ychF Ribosome-binding ATPase YchF in Akkermansia muciniphila

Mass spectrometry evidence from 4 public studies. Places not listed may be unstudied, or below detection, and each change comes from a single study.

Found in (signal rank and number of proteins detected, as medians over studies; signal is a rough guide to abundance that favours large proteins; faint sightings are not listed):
• cultured cells: #390 of 1400 (3 studies, 370 to 400)

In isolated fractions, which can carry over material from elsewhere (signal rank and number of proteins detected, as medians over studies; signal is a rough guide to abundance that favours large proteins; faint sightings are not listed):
• cultured cells, extracellular vesicles: #120 of 1200 (1 study)
• cultured cells, EV-free supernatant: #200 of 1000 (1 study)